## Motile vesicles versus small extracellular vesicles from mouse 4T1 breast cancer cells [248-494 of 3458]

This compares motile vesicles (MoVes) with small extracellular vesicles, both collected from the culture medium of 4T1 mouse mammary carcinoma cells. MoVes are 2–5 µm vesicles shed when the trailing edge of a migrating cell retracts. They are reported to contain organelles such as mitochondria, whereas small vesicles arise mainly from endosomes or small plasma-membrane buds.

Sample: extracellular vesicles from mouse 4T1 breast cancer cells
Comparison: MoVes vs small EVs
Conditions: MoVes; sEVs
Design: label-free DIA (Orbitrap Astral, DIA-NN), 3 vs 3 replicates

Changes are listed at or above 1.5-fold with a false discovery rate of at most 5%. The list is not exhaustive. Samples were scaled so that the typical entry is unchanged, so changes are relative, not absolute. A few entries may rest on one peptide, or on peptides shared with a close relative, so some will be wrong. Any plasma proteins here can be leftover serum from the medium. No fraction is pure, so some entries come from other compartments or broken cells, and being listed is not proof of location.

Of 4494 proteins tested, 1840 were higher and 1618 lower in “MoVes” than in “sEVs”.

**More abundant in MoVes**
Ndufb5 [170×, 3/3 agree]
Uqcrq [170×, 3/3 agree]
Mrpl55 [170×, 3/3 agree]
Slc25a24 [170×, 3/3 agree]
Prkcsh [170×, 3/3 agree]
Nnt [170×, 3/3 agree]
Tfam [170×, 3/3 agree]
Tmem65 [170×, 3/3 agree]
Mtch2 [160×, 3/3 agree]
Pdia4 [160×, 3/3 agree]
Mrpl18 [160×, 3/3 agree]
Ndufs2 [160×, 3/3 agree]
Atp5mj [160×, 3/3 agree]
Phyhip [160×, 3/3 agree]
Mpc2 [160×, 3/3 agree]
Nenf [150×, 3/3 agree]
Tsfm [150×, 3/3 agree]
Hadha [150×, 3/3 agree]
Gls [150×, 3/3 agree]
Fkbp9 [150×, 3/3 agree]
Ogdh [150×, 3/3 agree]
Acadl [140×, 3/3 agree]
Hspa9 [140×, 3/3 agree]
Mt-Cyb [140×, 3/3 agree]
Mrpl39 [140×, 3/3 agree]
Polg2 [140×, 3/3 agree]
P4hb [140×, 3/3 agree]
Mecr [140×, 3/3 agree]
Me2 [140×, 3/3 agree]
Nipsnap2 [140×, 3/3 agree]
Abhd11 [140×, 3/3 agree]
Slc25a4 [140×, 3/3 agree]
Sdha [140×, 3/3 agree]
Ndufb4 [140×, 3/3 agree]
Mydgf [140×, 3/3 agree]
Fkbp2 [130×, 3/3 agree]
Ndufb3 [130×, 3/3 agree]
Mmut [130×, 3/3 agree]
Usp19 [130×, 3/3 agree]
Dhodh [130×, 3/3 agree]
Atp5mf [130×, 3/3 agree]
Mrpl50 [130×, 3/3 agree]
Ndufa10 [130×, 3/3 agree]
Cox6c [130×, 3/3 agree]
Sdhc [130×, 3/3 agree]
Sdhb [130×, 3/3 agree]
Txndc5 [130×, 3/3 agree]
Ptcd3 [130×, 3/3 agree]
Slc25a22 [120×, 3/3 agree]
Slc25a20 [120×, 3/3 agree]
Pnpt1 [120×, 3/3 agree]
Mrpl44 [120×, 3/3 agree]
Mthfd2 [120×, 3/3 agree]
Atp5mg [120×, 3/3 agree]
Hspd1 [120×, 3/3 agree]
Ndufb11 [120×, 3/3 agree]
Ndufs5 [120×, 3/3 agree]
Pdk1 [120×, 3/3 agree]
Nomo1 [120×, 3/3 agree]
Pmpcb [120×, 3/3 agree]
Ndufb7 [110×, 3/3 agree]
Mrpl28 [110×, 3/3 agree]
Mrps34 [110×, 3/3 agree]
Etfdh [110×, 3/3 agree]
Rcc1l [110×, 3/3 agree]
Sfxn1 [110×, 3/3 agree]
Mrpl41 [110×, 3/3 agree]
Mrpl15 [110×, 3/3 agree]
Mrpl1 [110×, 3/3 agree]
Mrpl21 [110×, 3/3 agree]
Cox7c [110×, 3/3 agree]
Ndufa3 [110×, 3/3 agree]
Slc25a1 [110×, 3/3 agree]
Hars2 [110×, 3/3 agree]
Hadhb [110×, 3/3 agree]
Ddost [110×, 3/3 agree]
Pdia3 [110×, 3/3 agree]
Spryd4 [110×, 3/3 agree]
Ppib [110×, 3/3 agree]
Bphl [100×, 3/3 agree]
Pdia6 [100×, 3/3 agree]
Cycs [100×, 3/3 agree]
Mccc2 [100×, 3/3 agree]

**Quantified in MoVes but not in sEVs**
Pdss1 [3/3 replicates]
Mgme1 [3/3 replicates]
Mrpl42 [3/3 replicates]
Vmp1 [3/3 replicates]
Slc25a14 [3/3 replicates]
Slc25a25 [3/3 replicates]
Sars2 [3/3 replicates]
Pusl1 [3/3 replicates]
Coq2 [3/3 replicates]
Ccdc134 [3/3 replicates]
Pdp2 [3/3 replicates]
Hpdl [3/3 replicates]
Tmem177 [3/3 replicates]
Rpusd3 [3/3 replicates]
Polg [3/3 replicates]
Atp23 [3/3 replicates]
Mrps25 [3/3 replicates]
Pomt2 [3/3 replicates]
Tamm41 [3/3 replicates]
Ttc17 [3/3 replicates]
Alg6 [3/3 replicates]
Mrpl34 [3/3 replicates]
Slc25a31 [3/3 replicates]
Slc25a15 [3/3 replicates]
mt-Nd2 [3/3 replicates]
Smdt1 [3/3 replicates]
Tmem143 [3/3 replicates]
Edem2 [3/3 replicates]
Oma1 [3/3 replicates]
Mrpl57 [3/3 replicates]
Ddx28 [3/3 replicates]
Alkbh7 [3/3 replicates]
Slc25a42 [3/3 replicates]
Tmem161a [3/3 replicates]
Chdh [3/3 replicates]
Slc26a11 [3/3 replicates]
Pdss2 [3/3 replicates]
Slc35a3 [3/3 replicates]
Mto1 [3/3 replicates]
Hmgcr [3/3 replicates]
Pars2 [3/3 replicates]
Trit1 [3/3 replicates]
Mrps14 [3/3 replicates]
Mtrf1l [3/3 replicates]
Rubcn [3/3 replicates]
Sfxn5 [3/3 replicates]
Rtl9 [3/3 replicates]
Slc25a37 [3/3 replicates]
Ndufv3 [3/3 replicates]
Q0VG49 (Uncharacterized protein C15orf61 homolog) [3/3 replicates]
Mcl1 [3/3 replicates]
Slc25a28 [3/3 replicates]
Pex16 [3/3 replicates]
Tmem126b [3/3 replicates]
Mrpl30 [3/3 replicates]
Dmac2 [3/3 replicates]
Aldh6a1 [3/3 replicates]
Abcb4 [3/3 replicates]
Mtfmt [3/3 replicates]
Tmem69 [3/3 replicates]
Mrps18c [3/3 replicates]
Cebpzos [3/3 replicates]
Mpv17 [3/3 replicates]
Mettl17 [3/3 replicates]
Cox10 [3/3 replicates]
Crls1 [3/3 replicates]
Bfar [3/3 replicates]
Cyba [3/3 replicates]
Q8BN57 (Protein C3orf33 homolog) [3/3 replicates]
Mtfp1 [3/3 replicates]
Slc25a26 [3/3 replicates]
Timm21 [3/3 replicates]
Sirt3 [3/3 replicates]
Tk2 [3/3 replicates]
Gtpbp6 [3/3 replicates]
Itprip [3/3 replicates]
Slc25a45 [3/3 replicates]
Alg12 [3/3 replicates]
Qpctl [3/3 replicates]
Mmaa [3/3 replicates]
Mtrf1 [3/3 replicates]
Slc35b4 [3/3 replicates]

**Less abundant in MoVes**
Cct5 [22×, 3/3 agree]
Cct3 [22×, 3/3 agree]
Srsf7 [22×, 3/3 agree]
Rps10 [22×, 3/3 agree]
Macroh2a1 [22×, 3/3 agree]
Srsf5 [21×, 2/2 agree]
Rcc1 [21×, 2/2 agree]
Nono [21×, 3/3 agree]
Vps25 [21×, 3/3 agree]
Cct4 [20×, 3/3 agree]
Heg1 [20×, 3/3 agree]
Tspan9 [20×, 3/3 agree]
Fmnl3 [20×, 3/3 agree]
Rpl12 [20×, 3/3 agree]
Psmc2 [20×, 3/3 agree]
Rpl24 [19×, 3/3 agree]
Cdc23 [19×, 3/3 agree]
Sdcbp2 [19×, 3/3 agree]
Cct2 [19×, 3/3 agree]
Ruvbl1 [19×, 3/3 agree]
Dars1 [18×, 3/3 agree]
Pef1 [18×, 3/3 agree]
Nkain1 [18×, 2/2 agree]
Papss1 [18×, 2/2 agree]
Khsrp [18×, 2/2 agree]
Armc8 [18×, 2/2 agree]
Rps15a [18×, 3/3 agree]
Ruvbl2 [17×, 3/3 agree]
Tsg101 [17×, 3/3 agree]
Prpf19 [17×, 3/3 agree]
Rps19 [17×, 3/3 agree]
Rps26 [17×, 2/2 agree]
Edil3 [17×, 2/2 agree]
Htra1 [17×, 3/3 agree]
Snrnp200 [17×, 3/3 agree]
Nedd4l [16×, 3/3 agree]
Mars1 [16×, 3/3 agree]
Lars1 [16×, 3/3 agree]
Sdcbp [16×, 3/3 agree]
Rpl30 [16×, 3/3 agree]
Pdcd6 [16×, 3/3 agree]
Tubgcp3 [16×, 3/3 agree]
Tardbp [15×, 3/3 agree]
Snrnp70 [15×, 2/2 agree]
Supt5h [15×, 2/2 agree]
Gid8 [15×, 3/3 agree]
Pdcd6ip [15×, 3/3 agree]
Tubg1 [15×, 3/3 agree]
Ttyh3 [15×, 3/3 agree]
Rps27 [14×, 3/3 agree]
Cct6a [14×, 3/3 agree]
Tpp2 [14×, 3/3 agree]
Cct8 [14×, 3/3 agree]
Rplp0 [14×, 3/3 agree]
Serinc5 [14×, 3/3 agree]
Dhx15 [14×, 3/3 agree]
Sri [14×, 3/3 agree]
Pcolce2 [13×, 3/3 agree]
Rab22a [13×, 2/2 agree]
Rnf213 [13×, 3/3 agree]
Sart3 [13×, 2/2 agree]
Polr2c [13×, 2/2 agree]
Dync1h1 [13×, 3/3 agree]
Psmc4 [13×, 3/3 agree]
Parp4 [13×, 2/2 agree]
Ifrd1 [13×, 2/2 agree]
Ass1 [13×, 3/3 agree]
Raet1c [13×, 2/2 agree]
Rpsa [13×, 3/3 agree]
Ehd2 [13×, 3/3 agree]
Ddx39a [13×, 3/3 agree]
Dhx9 [13×, 3/3 agree]
Snx18 [12×, 3/3 agree]
Ntn1 [12×, 3/3 agree]
Eif3c [12×, 3/3 agree]
Tspan5 [12×, 2/2 agree]
Rps28 [12×, 3/3 agree]
Ddx5 [12×, 3/3 agree]
Psmd11 [12×, 3/3 agree]
Xrcc6 [12×, 2/2 agree]
Col6a1 [12×, 3/3 agree]
Sh3gl1 [12×, 3/3 agree]